## N-acetylmuramoyl-L-alanine amidase isoform X1 (A0A480ETI4), Sus scrofa

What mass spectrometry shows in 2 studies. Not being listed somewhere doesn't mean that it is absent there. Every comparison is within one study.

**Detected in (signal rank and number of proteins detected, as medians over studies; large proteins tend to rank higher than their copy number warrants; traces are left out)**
  pituitary gland: no. 3900 of 6400 (1 study)

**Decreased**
  240 days vs 60 days of age — backfat of Ningxiang barrow pigs — 1.5-fold (n=3)
  360 days vs 60 days of age — backfat of Ningxiang barrow pigs — 1.5-fold (n=3)